## Proteome of whole kidney from doxycycline-treated control mice of an inducible tubular Bpgm knockout line [1-226 of 4533]

Whole kidneys were lysed from mice that carry a floxed Bpgm allele together with the Pax8-rtTA/LC1 system. In this system, doxycycline switches on Cre recombinase in renal tubular cells. These control animals received doxycycline but no Cre-mediated deletion was induced, so they serve as the baseline for the tubular knockout. BPGM makes 2,3-bisphosphoglycerate, best known as the regulator of hemoglobin oxygen affinity in red cells, but it is also expressed in the distal nephron.

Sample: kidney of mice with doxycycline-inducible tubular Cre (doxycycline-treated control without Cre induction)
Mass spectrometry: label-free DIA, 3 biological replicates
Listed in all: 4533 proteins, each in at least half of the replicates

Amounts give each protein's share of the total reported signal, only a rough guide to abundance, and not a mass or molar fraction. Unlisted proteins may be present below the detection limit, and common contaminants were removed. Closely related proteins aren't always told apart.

gene	description	abundance (%)
H4c1	Histone H4	2.6
H2bc14/H2bc3/H2bc18	Histone H2B type 1-M	2.4
Atp5f1a	ATP synthase F(1) complex subunit alpha, mitochondrial	2.2
Atp5f1b	ATP synthase F(1) complex catalytic subunit beta, mitochondrial	2
H2ax	Histone H2AX	1.9
Aldob	Fructose-bisphosphate aldolase B	1.4
Alb	Albumin	1.4
Gapdh	Glyceraldehyde-3-phosphate dehydrogenase	1.3
Slc25a5	ADP/ATP translocase 2	1.2
Actb/Actg1	Actin, cytoplasmic 1	1.2
Atp1b1	Sodium/potassium-transporting ATPase subunit beta-1	1.2
Ldhb	L-lactate dehydrogenase B chain	1.1
Rida	2-iminobutanoate/2-iminopropanoate deaminase	1.1
H3-5/H3c1/H3c2/…	Histone H3.3C	1.1
Atp1a1	Sodium/potassium-transporting ATPase subunit alpha-1	1
Cltc	Clathrin heavy chain 1	1
Mtco2	Cytochrome c oxidase subunit 2	0.94
Ehhadh	Peroxisomal bifunctional enzyme	0.84
Atp5mf	ATP synthase F(0) complex subunit f, mitochondrial	0.84
Mdh1	Malate dehydrogenase, cytoplasmic	0.8
Sord	Sorbitol dehydrogenase	0.69
Prdx5	Peroxiredoxin-5, mitochondrial	0.69
Mdh2	Malate dehydrogenase, mitochondrial	0.64
Acsm2	Acyl-coenzyme A synthetase ACSM2, mitochondrial	0.63
Ass1	Argininosuccinate synthase	0.6
Eno1	Alpha-enolase	0.56
Oxct1	Succinyl-CoA:3-ketoacid coenzyme A transferase 1, mitochondrial	0.55
Acadm	Medium-chain specific acyl-CoA dehydrogenase, mitochondrial	0.55
Selenbp1/Selenbp2	Methanethiol oxidase	0.5
Etfb	Electron transfer flavoprotein subunit beta	0.49
Napsa	Napsin-A	0.48
Slc25a3	Solute carrier family 25 member 3	0.45
Actbl2	Beta-actin-like protein 2	0.45
Akr1e2	1,5-anhydro-D-fructose reductase	0.43
Tubb4b/Tubb5/Tubb2a/…	Tubulin beta-4B chain	0.41
Acy3	N-acyl-aromatic-L-amino acid amidohydrolase (carboxylate-forming)	0.41
Hadh	Hydroxyacyl-coenzyme A dehydrogenase, mitochondrial	0.4
Acta2/Acta1	Actin, aortic smooth muscle	0.37
Atp5po	ATP synthase peripheral stalk subunit OSCP, mitochondrial	0.37
Got2	Aspartate aminotransferase, mitochondrial	0.35
Aco2	Aconitate hydratase, mitochondrial	0.34
Cdh16	Cadherin-16	0.33
Glud1	Glutamate dehydrogenase 1, mitochondrial	0.32
Slc25a4	ADP/ATP translocase 1	0.32
H1-4	Histone H1.4	0.3
Pgk2/Pgk1	Phosphoglycerate kinase 2	0.3
Idh1	Isocitrate dehydrogenase [NADP] cytoplasmic	0.3
Cycs	Cytochrome c, somatic	0.3
Gatm	Glycine amidinotransferase, mitochondrial	0.28
Akr1a1	Aldo-keto reductase family 1 member A1	0.27
Tuba3a/Tuba4a/Tuba1c	Tubulin alpha-3 chain	0.26
Aldh6a1	Methylmalonate-semialdehyde/malonate-semialdehyde dehydrogenase [acylating], mitochondrial	0.26
H1-2	Histone H1.2	0.26
Hspa8	Heat shock cognate 71 kDa protein	0.25
Hspd1	60 kDa heat shock protein, mitochondrial	0.25
Gsta2	Glutathione S-transferase A2	0.25
Prdx1	Peroxiredoxin-1	0.24
Dld	Dihydrolipoyl dehydrogenase, mitochondrial	0.23
Etfa	Electron transfer flavoprotein subunit alpha, mitochondrial	0.23
Pgam1	Phosphoglycerate mutase 1	0.23
Prdx4	Peroxiredoxin-4	0.23
Rps2	Small ribosomal subunit protein uS5	0.23
Gpx3	Glutathione peroxidase 3	0.22
Fbp1	Fructose-1,6-bisphosphatase 1	0.22
Ldha	L-lactate dehydrogenase A chain	0.21
Pgk1	Phosphoglycerate kinase 1	0.21
Pfn1	Profilin-1	0.21
Atp5me	ATP synthase F(0) complex subunit e, mitochondrial	0.21
Pecr	Peroxisomal trans-2-enoyl-CoA reductase	0.2
Sdhb	Succinate dehydrogenase [ubiquinone] iron-sulfur subunit, mitochondrial	0.2
Arhgdia	Rho GDP-dissociation inhibitor 1	0.2
Idh2	Isocitrate dehydrogenase [NADP], mitochondrial	0.2
Ywhaz	14-3-3 protein zeta/delta	0.19
Ptgs1	Prostaglandin G/H synthase 1	0.19
Dlst	Dihydrolipoyllysine-residue succinyltransferase component of 2-oxoglutarate dehydrogenase complex, mitochondrial	0.19
Eef1a1	Elongation factor 1-alpha 1	0.19
Aldh1l1	Cytosolic 10-formyltetrahydrofolate dehydrogenase	0.19
Vdac1	Non-selective voltage-gated ion channel VDAC1	0.19
Uqcrc2	Cytochrome b-c1 complex subunit 2, mitochondrial	0.18
Aldh2	Aldehyde dehydrogenase, mitochondrial	0.18
Cox6c	Cytochrome c oxidase subunit 6C	0.18
Akr1c6/Akr1c18/Akr1c21	Estradiol 17 beta-dehydrogenase 5	0.18
Glyat	Glycine N-acyltransferase	0.18
Cox4i1	Cytochrome c oxidase subunit 4 isoform 1, mitochondrial	0.17
Atp5pb	ATP synthase peripheral stalk subunit b, mitochondrial	0.17
Vdac3	Non-selective voltage-gated ion channel VDAC3	0.17
H1-0	Histone H1.0	0.17
Acadl	Long-chain specific acyl-CoA dehydrogenase, mitochondrial	0.17
Vil1	Villin-1	0.17
Aadat	Kynurenine/alpha-aminoadipate aminotransferase, mitochondrial	0.17
Atp4a/Atp1a1/Atp1a4	Potassium-transporting ATPase alpha chain 1	0.17
Rab33b	Ras-related protein Rab-33B	0.17
Pkm	Pyruvate kinase PKM	0.17
Uqcrfs1	Cytochrome b-c1 complex subunit Rieske, mitochondrial	0.17
Acaa2	3-ketoacyl-CoA thiolase, mitochondrial	0.16
Ahcy	Adenosylhomocysteinase	0.16
Ggt1	Glutathione hydrolase 1 proenzyme	0.16
Mtarc2	Mitochondrial amidoxime reducing component 2	0.16
Gpx1	Glutathione peroxidase 1	0.16
Tuba1c	Tubulin alpha-1C chain	0.16
Hsp90ab1	Heat shock protein HSP 90-beta	0.16
Scp2	Sterol carrier protein 2	0.15
Rpl27a	Large ribosomal subunit protein uL15	0.15
Gna13	Guanine nucleotide-binding protein subunit alpha-13	0.15
Ppia	Peptidyl-prolyl cis-trans isomerase A	0.15
Atp5f1c	ATP synthase F(1) complex subunit gamma, mitochondrial	0.15
Luc7l3	Luc7-like protein 3	0.15
Cat	Catalase	0.15
Esd	S-formylglutathione hydrolase	0.15
Acat1	Acetyl-CoA acetyltransferase, mitochondrial	0.14
Suclg1	Succinate--CoA ligase [ADP/GDP-forming] subunit alpha, mitochondrial	0.14
Cs	Citrate synthase, mitochondrial	0.14
Tf	Serotransferrin	0.14
Nme2	Nucleoside diphosphate kinase B	0.14
Slc27a2	Long-chain fatty acid transport protein 2	0.14
Tpi1	Triosephosphate isomerase	0.14
Pc	Pyruvate carboxylase, mitochondrial	0.14
Ivd	Isovaleryl-CoA dehydrogenase, mitochondrial	0.14
Ndufs3	NADH dehydrogenase [ubiquinone] iron-sulfur protein 3, mitochondrial	0.14
Fah	Fumarylacetoacetase	0.14
Hao2	2-Hydroxyacid oxidase 2	0.13
Tuba4a	Tubulin alpha-4A chain	0.13
Akr1c21	Aldo-keto reductase family 1 member C21	0.13
Aldh4a1	Delta-1-pyrroline-5-carboxylate dehydrogenase, mitochondrial	0.13
Atp5f1e	ATP synthase F(1) complex subunit epsilon, mitochondrial	0.13
Aldoa	Fructose-bisphosphate aldolase A	0.13
Atp6v1a	V-type proton ATPase catalytic subunit A	0.13
Hspa9	Stress-70 protein, mitochondrial	0.12
Acss1	Acetyl-coenzyme A synthetase 2-like, mitochondrial	0.12
Oat	Ornithine aminotransferase, mitochondrial	0.12
Cryz	Quinone oxidoreductase	0.12
Acads	Short-chain specific acyl-CoA dehydrogenase, mitochondrial	0.12
Fggy	FGGY carbohydrate kinase domain-containing protein	0.12
Bdh1	D-beta-hydroxybutyrate dehydrogenase, mitochondrial	0.12
Adh1	Alcohol dehydrogenase 1	0.12
Ca2	Carbonic anhydrase 2	0.12
Nudt19	Acyl-coenzyme A diphosphatase NUDT19	0.12
Acot1/Acot2	Acyl-coenzyme A thioesterase 1	0.12
Atp5mg	ATP synthase F(0) complex subunit g, mitochondrial	0.12
Sdha	Succinate dehydrogenase [ubiquinone] flavoprotein subunit, mitochondrial	0.11
Slc25a10	Mitochondrial dicarboxylate carrier	0.11
Acot13	Acyl-coenzyme A thioesterase 13	0.11
Lrp2	Low-density lipoprotein receptor-related protein 2	0.11
Echs1	Enoyl-CoA hydratase, mitochondrial	0.11
Decr1	2,4-dienoyl-CoA reductase [(3E)-enoyl-CoA-producing], mitochondrial	0.11
Keg1	Glycine N-acyltransferase-like protein Keg1	0.11
Hoga1	4-hydroxy-2-oxoglutarate aldolase, mitochondrial	0.11
Tkt	Transketolase	0.11
Prdx6	Peroxiredoxin-6	0.11
Pdhb	Pyruvate dehydrogenase E1 component subunit beta, mitochondrial	0.11
Sod2	Superoxide dismutase [Mn], mitochondrial	0.1
Tufm	Elongation factor Tu, mitochondrial	0.1
Slc16a4	Monocarboxylate transporter 5	0.1
Adh5	Alcohol dehydrogenase class-3	0.1
Pter	N-acetyltaurine hydrolase	0.1
Pdha1	Pyruvate dehydrogenase E1 component subunit alpha, somatic form, mitochondrial	0.099
Gstt2	Glutathione S-transferase theta-2	0.099
Khk	Ketohexokinase	0.098
Uqcrq	Cytochrome b-c1 complex subunit 8	0.097
Gcdh	Glutaryl-CoA dehydrogenase, mitochondrial	0.097
Pcca	Propionyl-CoA carboxylase alpha chain, mitochondrial	0.097
Prdx2	Peroxiredoxin-2	0.096
Gpd1	Glycerol-3-phosphate dehydrogenase [NAD(+)], cytoplasmic	0.096
Abat	4-aminobutyrate aminotransferase, mitochondrial	0.096
Hnrnpa2b1	Heterogeneous nuclear ribonucleoproteins A2/B1	0.096
Macroh2a1	Core histone macro-H2A.1	0.095
Fh	Fumarate hydratase, mitochondrial	0.094
Pdzk1	Na(+)/H(+) exchange regulatory cofactor NHE-RF3	0.094
Rpl22	Large ribosomal subunit protein eL22	0.094
Hgd	Homogentisate 1,2-dioxygenase	0.094
Vdac2	Non-selective voltage-gated ion channel VDAC2	0.094
Aldh9a1	4-trimethylaminobutyraldehyde dehydrogenase	0.094
Gstm1	Glutathione S-transferase Mu 1	0.093
Abcg2	Broad substrate specificity ATP-binding cassette transporter ABCG2	0.093
Hsd17b4	Peroxisomal multifunctional enzyme type 2	0.092
Uqcrc1	Cytochrome b-c1 complex subunit 1, mitochondrial	0.092
Kyat3	Kynurenine--oxoglutarate transaminase 3	0.092
Mif	Macrophage migration inhibitory factor	0.092
Calr	Calreticulin	0.092
Mpc2	Mitochondrial pyruvate carrier 2	0.091
Gpi	Glucose-6-phosphate isomerase	0.091
Nnt	NAD(P) transhydrogenase, mitochondrial	0.09
Tkfc	Triokinase/FMN cyclase	0.09
Hadhb	Trifunctional enzyme subunit beta, mitochondrial	0.09
Msra	Mitochondrial peptide methionine sulfoxide reductase	0.09
Qdpr	Dihydropteridine reductase	0.089
Rpl18	Large ribosomal subunit protein eL18	0.089
Aldh7a1	Alpha-aminoadipic semialdehyde dehydrogenase	0.089
Cisd1	CDGSH iron-sulfur domain-containing protein 1	0.089
Ndufs7	NADH dehydrogenase [ubiquinone] iron-sulfur protein 7, mitochondrial	0.088
Ogdh	2-oxoglutarate dehydrogenase complex component E1	0.087
Ywhae	14-3-3 protein epsilon	0.087
Cbr1	Carbonyl reductase [NADPH] 1	0.087
Got1	Aspartate aminotransferase, cytoplasmic	0.086
Hspa5	Endoplasmic reticulum chaperone BiP	0.086
Fabp3	Fatty acid-binding protein, heart	0.085
Ndufa9	NADH dehydrogenase [ubiquinone] 1 alpha subcomplex subunit 9, mitochondrial	0.085
Cryl1	Lambda-crystallin homolog	0.085
Uqcr10	Cytochrome b-c1 complex subunit 9	0.085
Mccc1	Methylcrotonoyl-CoA carboxylase subunit alpha, mitochondrial	0.084
Hadha	Trifunctional enzyme subunit alpha, mitochondrial	0.084
Bphl	Serine hydrolase BPHL	0.084
Hsd17b10	3-hydroxyacyl-CoA dehydrogenase type-2	0.084
Arf2	ADP-ribosylation factor 2	0.084
Hspa2/Hspa8	Heat shock-related 70 kDa protein 2	0.083
Cyp4b1	Cytochrome P450 4B1	0.083
Prdx3	Thioredoxin-dependent peroxide reductase, mitochondrial	0.083
Pck1	Phosphoenolpyruvate carboxykinase, cytosolic [GTP]	0.083
Atp5pd	ATP synthase peripheral stalk subunit d, mitochondrial	0.082
Dlat	Dihydrolipoyllysine-residue acetyltransferase component of pyruvate dehydrogenase complex, mitochondrial	0.082
Nherf1	Na(+)/H(+) exchange regulatory cofactor NHE-RF1	0.082
Phb2	Prohibitin-2	0.082
Ndufs1	NADH-ubiquinone oxidoreductase 75 kDa subunit, mitochondrial	0.082
Dab2	Disabled homolog 2	0.082
Rps27a/Uba52	Ubiquitin-ribosomal protein eS31 fusion protein	0.081
Pebp1	Phosphatidylethanolamine-binding protein 1	0.081
Slc25a11	Mitochondrial 2-oxoglutarate/malate carrier protein	0.08
Me1	NADP-dependent malic enzyme	0.08
Cyc1	Cytochrome c1, heme protein, mitochondrial	0.079
Pah	Phenylalanine-4-hydroxylase	0.079
Atp6v1b2	V-type proton ATPase subunit B, brain isoform	0.079
Gsr	Glutathione reductase, mitochondrial	0.078
Lap3	Cytosol aminopeptidase	0.078
Gsta4	Glutathione S-transferase A4	0.077
Ran	GTP-binding nuclear protein Ran	0.076
Pccb	Propionyl-CoA carboxylase beta chain, mitochondrial	0.076

Albumin ranks high because kidney tissue retains plasma. Besides histones and albumin, the list is dominated by mitochondrial ATP synthase and by proximal tubule enzymes such as aldolase B, Ehhadh, Acsm2, Gatm and napsin-A, along with the sodium pump subunits and the kidney-specific cadherin Cdh16. Abundant mitochondrial and fatty-acid oxidation enzymes fit the high oxidative metabolism of the tubule.